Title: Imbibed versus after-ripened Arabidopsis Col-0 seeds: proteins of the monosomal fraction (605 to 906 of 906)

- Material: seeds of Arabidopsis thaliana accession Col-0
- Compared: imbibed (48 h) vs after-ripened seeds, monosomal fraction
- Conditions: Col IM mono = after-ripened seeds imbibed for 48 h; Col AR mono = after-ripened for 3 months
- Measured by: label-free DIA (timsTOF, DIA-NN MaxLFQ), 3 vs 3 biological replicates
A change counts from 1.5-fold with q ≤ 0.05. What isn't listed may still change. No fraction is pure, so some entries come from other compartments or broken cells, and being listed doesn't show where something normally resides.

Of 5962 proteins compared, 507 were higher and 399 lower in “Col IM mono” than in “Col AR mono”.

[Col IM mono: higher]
DEAD-box ATP-dependent RNA helicase 32 (RH32) [Q9FFT9]: 4.5x, 3/3 agree; DNA binding protein (F28J15.5) [Q9C7D5]: 4.5x, 2/2 agree; F17A17.37 protein (ATHA2-1) [Q9SFB1]: 4.5x, 3/3 agree; GDSL esterase/lipase At1g09390 (At1g09390) [O80522]: 4.5x, 3/3 agree; cAMP-regulated phosphoprotein 19-related protein (At1g69510) [Q9C787]: 4.4x, 3/3 agree; Transducin/WD40 repeat-like superfamily protein (At2g18900) [F4IRI1]: 4.4x, 3/3 agree; FAD/NAD(P)-binding oxidoreductase family protein (PDE327) [F4JQE2]: 4.4x, 2/2 agree; ARM repeat superfamily protein (At4g33940) [Q8L5Z0]: 4.4x, 3/3 agree; NAD(P)-binding Rossmann-fold superfamily protein (At4g11410) [Q9LDY7]: 4.4x, 2/2 agree; DEAD-box ATP-dependent RNA helicase 18 (RH18) [Q9FLB0]: 4.4x, 3/3 agree; Protein SRG1 (SRG1) [Q39224]: 4.4x, 3/3 agree; Glycerol kinase (GLPK) [Q9M8L4]: 4.4x, 3/3 agree; Protein CROWDED NUCLEI 4 (CRWN4) [Q9FLH0]: 4.4x, 3/3 agree; NADH-ubiquinone oxidoreductase chain 5 (ND5) [P29388]: 4.3x, 3/3 agree; DEAD-box ATP-dependent RNA helicase 36 (RH36) [Q9SA27]: 4.3x, 2/2 agree; Fructokinase-like 1, chloroplastic (FLN1) [Q9M394]: 4.3x, 3/3 agree; RNA cytidine acetyltransferase 1 (At1g10490) [Q9XIK4]: 4.3x, 3/3 agree; Bifunctional aspartokinase/homoserine dehydrogenase 2, chloroplastic (AKHSDH2) [O81852]: 4.3x, 3/3 agree; Protein PLASTID TRANSCRIPTIONALLY ACTIVE 12, chloroplastic (PTAC12) [F4IHY7]: 4.3x, 2/2 agree.
Protease Do-like 10, mitochondrial (DEGP10) [Q9FIV6]: 4.3x, 2/2 agree; Isopentenyl-diphosphate delta-isomerase (MDF20.5) [Q9FM77]: 4.2x, 2/2 agree; Alba DNA/RNA-binding protein (ATALBA2) [Q944A2]: 4.2x, 3/3 agree; DNA-directed RNA polymerase subunit beta (rpoB) [P50546]: 4.2x, 3/3 agree; Asparagine synthetase [glutamine-hydrolyzing] 3 (ASN3) [Q9LFU1]: 4.2x, 3/3 agree; Serine hydroxymethyltransferase 3, chloroplastic (SHM3) [Q94JQ3]: 4.2x, 3/3 agree; GMP synthase [glutamine-hydrolyzing] (At1g63660) [Q9CAD1]: 4.2x, 3/3 agree; DEAD-box ATP-dependent RNA helicase 7 (RH7) [Q39189]: 4.2x, 3/3 agree; Notchless protein homolog (NLE1) [Q9FLX9]: 4.2x, 3/3 agree; Large ribosomal subunit protein bL32m (At1g26740) [Q944L5]: 4.2x, 2/2 agree; Protein groES (At1g23100) [Q8LDC9]: 4.2x, 3/3 agree; At1g16790 (At1g16790) [Q6NQG3]: 4.1x, 3/3 agree; ATPase complex subunit (At1g08220) [Q0WRX7]: 4.1x, 2/2 agree; 3-phosphoinositide-dependent protein kinase 1 (PDPK1) [Q9XF67]: 4.1x, 2/2 agree; S-adenosylmethionine synthase 3 (METK3) [Q9SJL8]: 4.1x, 3/3 agree; NAP1-related protein 1 (NRP1) [Q9CA59]: 4.1x, 2/2 agree; Ornithine aminotransferase, mitochondrial (DELTA-OAT) [Q9FNK4]: 4.1x, 3/3 agree; Glutamyl-tRNA(Gln) amidotransferase subunit B, chloroplastic/mitochondrial (GATB) [Q9FV81]: 4.1x, 3/3 agree; Methionine S-methyltransferase (MMT1) [Q9LTB2]: 4.1x, 3/3 agree.
ABC transporter G family member 15 (ABCG15/ABCG12) [Q8RWI9]: 4.1x, 3/3 agree; UDP-glucuronate 4-epimerase 1 (GAE1) [Q9M0B6]: 4x, 3/3 agree; Ferredoxin--NADP reductase, root isozyme 1, chloroplastic (RFNR1) [Q9M0V6]: 4x, 3/3 agree; DNA-directed RNA polymerase I subunit 2 (NRPA2) [F4I366]: 4x, 3/3 agree; ADP,ATP carrier protein 1, mitochondrial (AAC1) [P31167]: 4x, 3/3 agree; Elongation factor G-2, mitochondrial (MEFG2/MEFG1) [F4IW10]: 4x, 2/2 agree; S-sulfo-L-cysteine synthase (O-acetyl-L-serine-dependent), chloroplastic (CS26) [O22682]: 4x, 2/2 agree; Pre-mRNA-splicing factor ATP-dependent RNA helicase DEAH10 (RID1) [F4IE66]: 4x, 2/2 agree; Carbamoyl phosphate synthase arginine-specific large chain, chloroplastic (CARB) [Q42601]: 4x, 3/3 agree; Triacylglycerol lipase 2 (LIP2) [Q67ZU1]: 4x, 3/3 agree; Ferredoxin--nitrite reductase, chloroplastic (NIR1) [Q39161]: 4x, 3/3 agree; Ras-related protein RABA2c (RABA2C) [Q96283]: 3.9x, 3/3 agree; Pentatricopeptide repeat-containing protein At3g61520, mitochondrial (At3g61520) [Q9M316]: 3.9x, 3/3 agree; DNA topoisomerase (At4g31210) [F4JRX3]: 3.9x, 3/3 agree; Serine/threonine-protein kinase BSK5 (BSK5) [Q9FIL1]: 3.9x, 3/3 agree; Histidine-containing phosphotransfer protein 3 (AHP3) [Q9SAZ5]: 3.9x, 3/3 agree; tRNA (guanine(26)-N(2))-dimethyltransferase 2 (At3g02320) [Q9SRU7]: 3.8x, 2/2 agree; At3g57000 (F24I3.80) [Q9M1J8]: 3.8x, 2/2 agree; Endoglucanase 10 (At1g75680) [Q8LCP6]: 3.8x, 3/3 agree.
At5g46840 (MZA15.26) [Q9LUK6]: 3.8x, 3/3 agree; Peptide chain release factor APG3, chloroplastic (APG3) [Q8RX79]: 3.8x, 2/2 agree; Anaerobic nitrite reductase AHB1 (AHB1) [O24520]: 3.8x, 3/3 agree; Bifunctional fucokinase/GDP-fucose pyrophosphorylase (FKGP) [Q9LNJ9]: 3.8x, 3/3 agree; Probable methyltransferase PMT21 (ERD3) [Q94II3]: 3.7x, 3/3 agree; NADP-dependent malic enzyme 2 (NADP-ME2) [Q9LYG3]: 3.7x, 3/3 agree; Bifunctional dTDP-4-dehydrorhamnose 3,5-epimerase/dTDP-4-dehydrorhamnose reductase (NRS/ER) [Q9LQ04]: 3.7x, 3/3 agree; Aconitate hydratase 3, mitochondrial (ACO3) [Q9SIB9]: 3.7x, 3/3 agree; Fructose-1,6-bisphosphatase, cytosolic (CYFBP) [Q9MA79]: 3.7x, 3/3 agree; Protein NUCLEOLAR COMPLEX ASSOCIATED 4 (NOC4) [F4IMH3]: 3.7x, 3/3 agree; Small ribosomal subunit protein uS13c (RPS13) [P42732]: 3.7x, 3/3 agree; La protein 1 (LA1) [Q93ZV7]: 3.7x, 3/3 agree; WD repeat-containing protein PCN (PCN) [Q8RXU6]: 3.7x, 3/3 agree; Nucleolar protein 56 (NOP56) [Q9SGT7]: 3.6x, 3/3 agree; Superoxide dismutase [Fe] 2, chloroplastic (FSD2) [Q9LU64]: 3.6x, 3/3 agree; Large ribosomal subunit protein uL1c (At2g42710) [Q8RWT4]: 3.6x, 3/3 agree; Abscisic acid receptor PYR1 (PYR1) [O49686]: 3.6x, 3/3 agree; Probable methyltransferase PMT20 (At1g31850) [Q9C6S7]: 3.6x, 3/3 agree; Glyceraldehyde-3-phosphate dehydrogenase GAPCP2, chloroplastic (GAPCP2/GAPCP1) [Q5E924]: 3.6x, 3/3 agree.
UDP-D-apiose/UDP-D-xylose synthase 2 (AXS2/AXS1) [Q9SGE0]: 3.6x, 3/3 agree; MLP-like protein 28 (MLP28) [Q9SSK9]: 3.6x, 2/2 agree; Peroxidase 42 (PER42) [Q9SB81]: 3.5x, 3/3 agree; F18K10.11 protein (F18K10.11) [Q9LPP3]: 3.5x, 3/3 agree; Protein SLOW WALKER 2 (SWA2) [F4IDC2]: 3.5x, 3/3 agree; Copper chaperone for superoxide dismutase, chloroplastic/cytosolic (CCS) [Q9LD47]: 3.5x, 3/3 agree; Branched-chain-amino-acid aminotransferase 5, chloroplastic (BCAT5/BCAT3) [Q9FYA6]: 3.5x, 2/2 agree; Eukaryotic aspartyl protease family protein (SAP1) [Q9ZVS5]: 3.5x, 3/3 agree; Thioredoxin-like protein CITRX, chloroplastic (CITRX) [Q9M7X9]: 3.5x, 3/3 agree; Protein CLMP1 (CLMP1) [O48802]: 3.5x, 2/2 agree; non-specific serine/threonine protein kinase (PPK3) [Q9SQR8]: 3.5x, 2/2 agree; At4g05400 (At4g05400) [Q9M0V5]: 3.5x, 3/3 agree; Nucleosome assembly protein 1;1 (NAP1;1) [Q9SZI2]: 3.5x, 3/3 agree; L-ascorbate peroxidase 3 (APX3) [Q42564]: 3.5x, 3/3 agree; Protein arginine N-methyltransferase 1.5 (PMRT15) [Q8GWT4]: 3.5x, 3/3 agree; Small ribosomal subunit protein uS3c (rps3) [P56798]: 3.5x, 3/3 agree; Glycine--tRNA ligase, chloroplastic/mitochondrial 2 (EDD1) [Q8L785]: 3.5x, 3/3 agree; Diaminopimelate decarboxylase 2, chloroplastic (LYSA2) [Q94A94]: 3.4x, 3/3 agree; Glutathione S-transferase U27 (GSTU27) [Q9LZG7]: 3.4x, 3/3 agree.
GrpE protein homolog (CGE2) [Q9C8X4]: 3.4x, 3/3 agree; Chaperonin 60 subunit beta 3, chloroplastic (CPN60B3/CPN60B1/CPN60B2) [C0Z361]: 3.4x, 3/3 agree; UDP-D-apiose/UDP-D-xylose synthase 1 (AXS1) [Q9ZUY6]: 3.4x, 2/2 agree; Aldose 1-epimerase (T23J7.130) [Q9STT3]: 3.4x, 3/3 agree; Trifunctional UDP-glucose 4,6-dehydratase/UDP-4-keto-6-deoxy-D-glucose 3,5-epimerase/UDP-4-keto-L-rhamnose-reductase RHM1 (RHM1) [Q9SYM5]: 3.4x, 3/3 agree; Uroporphyrinogen decarboxylase 2, chloroplastic (HEME2) [O22886]: 3.4x, 3/3 agree; Pectinesterase 1 (PME1) [Q43867]: 3.3x, 3/3 agree; Chaperone protein dnaJ A6, chloroplastic (DJA6) [Q9SJZ7]: 3.3x, 3/3 agree; CTP synthase (EMB2742) [Q9LTW8]: 3.3x, 3/3 agree; Ribosomal protein L1p/L10e family (T20N10_10) [Q9LXT5]: 3.3x, 3/3 agree; Alpha-taxilin-like protein (At5g50840) [F4KAG0]: 3.3x, 2/2 agree; Malate dehydrogenase 1, peroxisomal (PMDH1) [O82399]: 3.3x, 3/3 agree; Mitochondrial outer membrane protein porin 3 (VDAC3) [Q9SMX3]: 3.3x, 3/3 agree; Large ribosomal subunit protein mL46 (DECOY) [Q8L7U3]: 3.3x, 3/3 agree; Ferredoxin C 2, chloroplastic (FDC2) [Q9C7Y4]: 3.3x, 3/3 agree; PAN domain-containing protein At5g03700 (At5g03700) [Q9LZR8]: 3.3x, 2/2 agree; Cell wall integrity/stress response component-like protein (At4g39840) [Q9SMR9]: 3.3x, 3/3 agree; ABC transporter G family member 36 (ABCG36) [Q9XIE2]: 3.3x, 3/3 agree; Aldehyde dehydrogenase family 3 member I1, chloroplastic (ALDH3I1) [Q8W033]: 3.3x, 3/3 agree.
Probable uridine nucleosidase 2 (URH2) [Q8LAC4]: 3.2x, 3/3 agree; Acyl-coenzyme A oxidase 3, peroxisomal (ACX3) [P0CZ23]: 3.2x, 3/3 agree; DNA-directed RNA polymerase I subunit 1 (NRPA1) [Q9SVY0]: 3.2x, 3/3 agree; Long chain acyl-CoA synthetase 6, peroxisomal (LACS6) [Q8LPS1]: 3.2x, 3/3 agree; Mitochondrial outer membrane protein porin 2 (VDAC2) [Q9FJX3]: 3.2x, 3/3 agree; Chaperonin 60 subunit alpha 1, chloroplastic (CPN60A1) [P21238]: 3.2x, 3/3 agree; Multiple organellar RNA editing factor 8, chloroplastic/mitochondrial (MORF8) [Q9LKA5]: 3.2x, 3/3 agree; Heat shock protein 90-6, mitochondrial (HSP90-6) [F4JFN3]: 3.2x, 3/3 agree; At5g11240 (NUGWD1) [B5X503]: 3.2x, 3/3 agree; Methylthioribose-1-phosphate isomerase (At2g05830) [Q9ZUG4]: 3.2x, 2/2 agree; DNA polymerase V family (MSJ1.26) [Q9FGF4]: 3.1x, 3/3 agree; Protein MANNAN SYNTHESIS-RELATED 1 (MSR1) [Q9LU40]: 3.1x, 3/3 agree; Arogenate dehydratase/prephenate dehydratase 2, chloroplastic (ADT2) [Q9SSE7]: 3.1x, 3/3 agree; Probable starch synthase 4, chloroplastic/amyloplastic (SS4) [Q0WVX5]: 3.1x, 3/3 agree; Threonine--tRNA ligase, chloroplastic/mitochondrial 2 (EMB2761) [F4IFC5]: 3.1x, 3/3 agree; DEAD-box ATP-dependent RNA helicase 26 (RH26) [Q9FNM7]: 3.1x, 2/2 agree; Peroxisomal ATPase PEX6 (PEX6) [Q8RY16]: 3.1x, 3/3 agree; Anthranilate phosphoribosyltransferase, chloroplastic (PAT1) [Q02166]: 3.1x, 3/3 agree; 5-methyltetrahydropteroyltriglutamate--homocysteine methyltransferase 1 (MS1) [O50008]: 3.1x, 3/3 agree.
L-arabinokinase (ARA1) [O23461]: 3x, 3/3 agree; Large ribosomal subunit protein uL3y (ARP2) [P22738]: 3x, 3/3 agree; Probable phosphoribosylformylglycinamidine synthase, chloroplastic/mitochondrial (At1g74260) [Q9M8D3]: 3x, 3/3 agree; NADH dehydrogenase [ubiquinone] 1 alpha subcomplex subunit 9, mitochondrial (At2g20360) [Q9SK66]: 3x, 3/3 agree; Probable nucleolar protein 5-2 (NOP5-2) [Q9MAB3]: 3x, 3/3 agree; Protein TIC 214 (TIC214) [P56785]: 3x, 3/3 agree; At3g51010 (F24M12.50) [Q9SD44]: 3x, 3/3 agree; Abscisic acid receptor PYL2 (PYL2) [O80992]: 3x, 3/3 agree; Protein prenylyltransferase superfamily protein (MKP11.12) [Q9FFI4]: 3x, 3/3 agree; DNA gyrase subunit B, chloroplastic (GYRBC) [Q9SS38]: 2.9x, 3/3 agree; Diaminopimelate decarboxylase 1, chloroplastic (LYSA1/LYSA2) [Q949X7]: 2.9x, 3/3 agree; Small ribosomal subunit protein RACK1x (RACK1C) [Q9LV28]: 2.9x, 3/3 agree; Small ribosomal subunit protein mS78 (rPPR3a) (At1g55890) [Q9LG23]: 2.9x, 3/3 agree; ABC transporter G family member 11 (ABCG11) [Q8RXN0]: 2.9x, 3/3 agree; Protein CELLULOSE SYNTHASE INTERACTIVE 1 (CSI1) [F4IIM1]: 2.9x, 3/3 agree; Ribonuclease E/G-like protein, chloroplastic (RNE) [F4IV66]: 2.9x, 3/3 agree; Rubisco methyltransferase family protein (SAFE1) [Q8VZB5]: 2.9x, 2/2 agree; At1g61990/F8K4_18 (MTERF13) [O80704]: 2.9x, 3/3 agree; Pentatricopeptide repeat-containing protein At3g49240, mitochondrial (EMB1796) [Q9M3A8]: 2.9x, 3/3 agree.
Aspartokinase 1, chloroplastic (AK1) [Q9LYU8]: 2.9x, 3/3 agree; Peroxisome biogenesis protein 5 (PEX5) [Q9FMA3]: 2.9x, 2/2 agree; Glutamine--fructose-6-phosphate aminotransferase [isomerizing] 1 (GFAT1) [Q9LIP9]: 2.9x, 3/3 agree; Leucine-rich repeat (LRR) family protein (At5g12940) [Q9LXU5]: 2.8x, 3/3 agree; Aspartate aminotransferase, mitochondrial (ASP1) [P46643]: 2.8x, 3/3 agree; ARM repeat superfamily protein (At1g65220) [Q93ZY6]: 2.8x, 3/3 agree; Receptor-like kinase TMK4 (TMK4) [Q9LK43]: 2.8x, 3/3 agree; Single-stranded DNA-binding protein WHY1, chloroplastic (WHY1) [Q9M9S3]: 2.8x, 3/3 agree; 3-phosphoshikimate 1-carboxyvinyltransferase, chloroplastic (At2g45300) [P05466]: 2.8x, 3/3 agree; Large ribosomal subunit protein uL3m (RPL3B) [Q9LRN8]: 2.8x, 3/3 agree; Protein KTI12 homolog (KTI12) [Q9LMH0]: 2.8x, 3/3 agree; UDP-glycosyltransferase 86A2 (UGT86A2) [Q9ZUV0]: 2.8x, 2/2 agree; Importin beta-like SAD2 (SAD2) [F4IRR2]: 2.7x, 3/3 agree; Lon protease homolog 2, peroxisomal (LON2) [O64948]: 2.7x, 3/3 agree; Sulfoquinovosyl transferase SQD2 (SQD2) [Q8S4F6]: 2.7x, 3/3 agree; Hexokinase-1 (HXK1) [Q42525]: 2.7x, 3/3 agree; Proline--tRNA ligase, chloroplastic/mitochondrial (OVA6) [Q9FYR6]: 2.7x, 3/3 agree; Peroxisomal ATPase PEX1 (PEX1) [Q9FNP1]: 2.7x, 3/3 agree; Pentatricopeptide repeat-containing protein At3g15590, mitochondrial (At3g15590) [Q9LRP6]: 2.6x, 3/3 agree.
Protein TIC110, chloroplastic (TIC110) [Q8LPR9]: 2.6x, 3/3 agree; Phragmoplastin DRP1C (DRP1C) [Q8LF21]: 2.6x, 3/3 agree; Eukaryotic aspartyl protease family protein (SAP2) [Q9ZVS4]: 2.5x, 3/3 agree; LRR receptor-like serine/threonine-protein kinase GSO2 (GSO2) [Q9FIZ3]: 2.5x, 3/3 agree; Phosphatidylinositol 4-kinase alpha 1 (PI4KA1) [Q9SXA1]: 2.5x, 3/3 agree; Kinesin-like protein KIN-14E (KIN14E) [Q9FHN8]: 2.4x, 3/3 agree; Large ribosomal subunit protein uL2mz, N-terminal part (RPL2-N) [P93311]: 2.4x, 3/3 agree; Large ribosomal subunit protein eL20w (RPL18AD) [Q8L7K0]: 2.4x, 3/3 agree; AP-1 complex subunit gamma-2 (At1g60070) [Q9ZUI6]: 2.3x, 3/3 agree.

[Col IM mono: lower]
Chaperone protein ClpD, chloroplastic (CLPD) [P42762]: 3.9x, 2/2 agree; Probable carbohydrate esterase At4g34215 (At4g34215) [Q8L9J9]: 3.9x, 2/2 agree; Beta-amylase 5 (BAM5) [P25853]: 3.9x, 2/2 agree; 17.7 kDa class II heat shock protein (HSP17.7) [O81822]: 3.9x, 3/3 agree; Inositol-1,4,5-trisphosphate 5-phosphatase (MBG8.14) [Q9FFU3]: 3.9x, 2/2 agree; Transmembrane 9 superfamily member 2 (TMN2/TMN3) [Q940S0]: 3.9x, 2/2 agree; beta-glucosidase (At5g20940) [Q8RWM4]: 3.8x, 3/3 agree; 2-oxoadipate dioxygenase/decarboxylase, chloroplastic (At1g07040) [Q9LMJ7]: 3.8x, 2/2 agree; Membrane steroid-binding protein 2 (MSBP2) [Q9M2Z4]: 3.8x, 3/3 agree; Transmembrane protein (MAB16.4) [F4K2W9]: 3.8x, 2/2 agree; Cytochrome P450 98A3 (CYP98A3) [O22203]: 3.8x, 2/2 agree; Alpha-dioxygenase 1 (DOX1) [Q9SGH6]: 3.8x, 2/2 agree; At1g16880 (F6I1.15) [Q9FE54]: 3.8x, 3/3 agree; Endoplasmic reticulum transmembrane protein (MKP11.4) [Q9FFJ0]: 3.7x, 3/3 agree; PsbP-like protein 1, chloroplastic (PPL1) [P82538]: 3.7x, 2/2 agree; Histidine kinase 3 (AHK3) [Q9C5U1]: 3.7x, 2/2 agree; Gene1000 protein (gene1000) [P94032]: 3.7x, 3/3 agree; Mannosyl-oligosaccharide 1,2-alpha-mannosidase MNS1 (MNS1) [Q9C512]: 3.7x, 2/2 agree; Novel plant SNARE 13 (NPSN13) [Q9LRP1]: 3.7x, 2/2 agree; No exine formation 1 (NEF1) [A0A1P8BD81]: 3.7x, 2/2 agree; FT-interacting protein 4 (FTIP4/FTIP3) [Q9C8H3]: 3.7x, 3/3 agree; PLC-like phosphodiesterases superfamily protein (At4g36945) [F4JQJ7]: 3.7x, 2/2 agree; Phenazine biosynthesis PhzC/PhzF protein (At1g03210) [A0A1P8ARL5]: 3.6x, 2/2 agree; Uncharacterized protein At5g48480 (At5g48480) [Q9LV66]: 3.6x, 3/3 agree; Tyrosine aminotransferase (TAT) [Q9LVY1]: 3.6x, 2/2 agree; Membrane steroid-binding protein 1 (MSBP1) [Q9XFM6]: 3.6x, 3/3 agree; O-fucosyltransferase 31 (OFUT31) [Q7Y030]: 3.6x, 2/2 agree; Protein kinase superfamily protein (At2g40980) [Q9SLM4]: 3.6x, 2/2 agree; Exostosin family protein (At1g21480) [F4HY10]: 3.6x, 2/2 agree; AT4g27020/F10M23_360 (At4g27020) [Q9SZ41]: 3.6x, 2/2 agree.
Vesicle-associated protein 1-1 (PVA11) [Q8VZ95]: 3.5x, 3/3 agree; Vesicle transport protein (MDA7.6) [Q9FKU4]: 3.5x, 3/3 agree; TMPIT-like protein (At4g10430) [Q93XX0]: 3.5x, 2/2 agree; Heat shock 70 kDa protein 8 (HSP70-8) [Q9SKY8]: 3.5x, 3/3 agree; Protein trichome birefringence-like 5 (TBL5) [F4K5K4]: 3.5x, 2/2 agree; F17F16.3 protein (F17F16.3) [Q9FWR1]: 3.5x, 2/2 agree; Golgin candidate 2 (GC2) [B0F9L7]: 3.5x, 2/2 agree; Methyltransferase (At5g01710) [Q9M005]: 3.5x, 2/2 agree; At5g14550 (At5g14550) [B6IDH4]: 3.5x, 2/2 agree; Putative UDP-arabinose 4-epimerase 2 (At2g34850/At5g44480/MUR4/…) [O64749]: 3.5x, 2/2 agree; Outer envelope protein 61 (OEP61) [B7ZWR6]: 3.5x, 3/3 agree; Berberine bridge enzyme-like 23 (At5g44360) [Q9FKV2]: 3.5x, 3/3 agree; Subtilisin-like protease SBT1.1 (SBTI1.1) [Q84WS0]: 3.5x, 3/3 agree; Stearoyl-[acyl-carrier-protein] 9-desaturase 1, chloroplastic (S-ACP-DES1) [Q9LF04]: 3.4x, 2/2 agree; AT2G24420 protein (At2g24420) [Q9ZQ26]: 3.4x, 3/3 agree; Transmembrane protein (At3g28720) [A0A1I9LQC2]: 3.4x, 3/3 agree; Vesicle-associated protein 1-2 (PVA12) [Q9SHC8]: 3.4x, 3/3 agree; BTB/POZ domain protein (At3g19920) [A0A1I9LLD2]: 3.4x, 3/3 agree; Putative lipid phosphate phosphatase 3, chloroplastic (LPP3) [Q8LFD1]: 3.4x, 2/2 agree; Benzoate--CoA ligase, peroxisomal (AAE20) [Q9SS01]: 3.4x, 3/3 agree; Late embryogenesis abundant protein (LEA) family protein (At4g21020) [Q9SUB2]: 3.4x, 3/3 agree; Glyceraldehyde-3-phosphate dehydrogenase GAPB, chloroplastic (GAPB) [P25857]: 3.4x, 3/3 agree; ATP-dependent zinc metalloprotease FTSH 1, chloroplastic (FTSH1/FTSH5) [Q39102]: 3.3x, 3/3 agree; Vesicle transport protein (At4g26550) [Q2HIG7]: 3.3x, 3/3 agree; Remorin (DBP) [O80837]: 3.3x, 2/2 agree; Structural maintenance of chromosomes protein 1 (SMC1) [Q6Q1P4]: 3.3x, 3/3 agree; 2-methyl-6-phytyl-1,4-hydroquinone methyltransferase, chloroplastic (VTE3) [Q9LY74]: 3.3x, 3/3 agree; Pyruvate, phosphate dikinase regulatory protein 1, chloroplastic (RP1/RP2) [O49562]: 3.3x, 2/2 agree; Lipoamide acyltransferase component of branched-chain alpha-keto acid dehydrogenase complex, mitochondrial (BCE2) [Q9M7Z1]: 3.3x, 2/2 agree; Beta-ureidopropionase (PYD3) [Q8H183]: 3.3x, 3/3 agree.
3-oxoacyl-[acyl-carrier-protein] reductase, chloroplastic (At1g24360) [P33207]: 3.3x, 3/3 agree; Violaxanthin de-epoxidase, chloroplastic (VDE1) [Q39249]: 3.3x, 2/2 agree; Early nodulin-like protein 2 (ENODL2) [Q9T076]: 3.2x, 3/3 agree; At1g17100 (HBP1) [Q9SHG8]: 3.2x, 2/2 agree; Enolase 1, chloroplastic (ENO1) [Q9C9C4]: 3.2x, 3/3 agree; Alpha-mannosidase 2 (GMII) [Q9LFR0]: 3.2x, 3/3 agree; Autophagy-related protein 8b (ATG8B) [Q9XEB5]: 3.2x, 2/2 agree; Glucose and ribitol dehydrogenase homolog 2 (At3g05260) [Q9MA93]: 3.2x, 3/3 agree; Glyceraldehyde-3-phosphate dehydrogenase GAPC2, cytosolic (GAPC2) [Q9FX54]: 3.2x, 3/3 agree; Acetylserotonin O-methyltransferase (ASMT) [Q9T003]: 3.2x, 2/2 agree; Thioredoxin-like protein CXXS1 (CXXS1) [Q8LDI5]: 3.2x, 2/2 agree; Bet1-like SNARE 1-2 (BET12) [Q94CG2]: 3.2x, 2/2 agree; Cation/calcium exchanger 4 (CCX4) [Q9SYG9]: 3.2x, 3/3 agree; Thiohydroximate-O-sulfate sulfur/sulfate-lyase (nitrile-forming) NSP2 (NSP2) [O49326]: 3.2x, 3/3 agree; Transketolase-2, chloroplastic (TKL-2) [F4IW47]: 3.1x, 3/3 agree; Probable pectinesterase/pectinesterase inhibitor 59 (PME59) [Q9FHN5]: 3.1x, 3/3 agree; Protein EARLY-RESPONSIVE TO DEHYDRATION 7, chloroplastic (ERD7) [O48832]: 3.1x, 3/3 agree; Structural maintenance of chromosomes protein 3 (SMC3) [Q56YN8]: 3.1x, 3/3 agree; Probable methyltransferase PMT3 (At4g14360) [Q93YV7]: 3.1x, 3/3 agree; Cell wall integrity/stress response component (At5g66090) [Q9FKX3]: 3.1x, 3/3 agree; Calnexin homolog 1 (CNX1) [P29402]: 3.1x, 3/3 agree; Palmitoyl-protein thioesterase 1 (F27H5_130) [Q9LY31]: 3.1x, 2/2 agree; ATP-dependent zinc metalloprotease FTSH 5, chloroplastic (FTSH5) [Q9FH02]: 3.1x, 3/3 agree; Prolyl 4-hydroxylase 1 (P4H1) [Q9ZW86]: 3.1x, 2/2 agree; Vacuolar-sorting receptor 6 (VSR6) [Q9FYH7]: 3x, 3/3 agree; Phytochrome E (PHYE) [P42498]: 3x, 2/2 agree; soluble epoxide hydrolase (SEH) [Q42566]: 3x, 3/3 agree; Germin-like protein subfamily 1 member 6 (At3g04200) [Q9M8X6]: 3x, 2/2 agree; Xyloglucan galactosyltransferase MUR3 (MUR3) [Q7XJ98]: 3x, 3/3 agree; Histone deacetylase 2 (HDA2) [Q944K3]: 3x, 3/3 agree.
Oil body-associated protein 1A (OBAP1A) [Q9ZVY7]: 3x, 3/3 agree; Oil body-associated protein 1B (OBAP1B) [Q8GWR2]: 3x, 2/2 agree; Peptidase C15, pyroglutamyl peptidase I-like protein (At1g23430) [Q9C5G6]: 3x, 2/2 agree; Glycosyltransferase (DL3665C) [F4JJF6]: 3x, 2/2 agree; Ferritin-4, chloroplastic (FER4) [Q9S756]: 3x, 3/3 agree; Probable prolyl 4-hydroxylase 4 (P4H4) [Q8LAN3]: 3x, 3/3 agree; Hypersensitive-induced response protein 4 (HIR4) [Q9FHM7]: 3x, 3/3 agree; S-adenosyl-L-methionine-dependent methyltransferases superfamily protein (At4g29590) [Q9SU88]: 3x, 2/2 agree; Hyperosmolality-gated Ca2+ permeable channel 3.1 (OSCA3.1) [Q9C8G5]: 2.9x, 3/3 agree; Hsp70-Hsp90 organizing protein 3 (HOP3) [Q9STH1]: 2.9x, 2/2 agree; Flavonol 7-O-rhamnosyltransferase (UGT89C1) [Q9LNE6]: 2.9x, 3/3 agree; UDP-glycosyltransferase 84A3 (UGT84A3) [O23401]: 2.9x, 2/2 agree; NHL domain-containing protein (At2g01410) [Q9ZNQ5]: 2.9x, 3/3 agree; Early nodulin-like protein 15 (ENODL15) [Q9SZ51]: 2.8x, 3/3 agree; Probable aldo-keto reductase 2 (AGD2) [Q84M96]: 2.8x, 3/3 agree; ABC transporter C family member 5 (ABCC5) [Q7GB25]: 2.8x, 2/2 agree; Probable methyltransferase PMT1 (At3g23300) [Q8H118]: 2.8x, 2/2 agree; Probable protein phosphatase 2C 39 (At3g15260) [Q9LDA7]: 2.8x, 3/3 agree; Oil body-associated protein 2A (OBAP2A) [Q941A4]: 2.7x, 3/3 agree; Glucose-6-phosphate isomerase 1, chloroplastic (PGI1) [Q8H103]: 2.7x, 3/3 agree; Fructose-bisphosphate aldolase 3, chloroplastic (FBA3) [Q9ZU52]: 2.7x, 3/3 agree; PsbP domain-containing protein 6, chloroplastic (PPD6) [Q9LXX5]: 2.7x, 3/3 agree; Superoxide dismutase [Mn] 2, mitochondrial (MSD2) [Q9LYK8]: 2.6x, 3/3 agree; DnaJ homolog subfamily C GRV2 (GRV2) [F4IVL6]: 2.6x, 3/3 agree; Selenium-binding protein 2 (SBP2) [Q93WN0]: 2.6x, 3/3 agree; Fructose-1,6-bisphosphatase 1, chloroplastic (CFBP1) [P25851]: 2.6x, 3/3 agree; Probable inactive purple acid phosphatase 29 (PAP29) [Q9FMK9]: 2.6x, 3/3 agree; Receptor-like protein 4 (RLP4) [F4HWL3]: 2.5x, 3/3 agree; Protein argonaute 1 (AGO1) [O04379]: 2.5x, 3/3 agree; Photosystem II stability/assembly factor HCF136, chloroplastic (HCF136) [O82660]: 2.5x, 3/3 agree.
Protein ALTERED SEED GERMINATION 2 (ASG2) [Q94BQ3]: 2.2x, 3/3 agree; Subtilisin-like protease SBT3.13 (SBT3.13) [Q8GUK4]: 2.1x, 3/3 agree.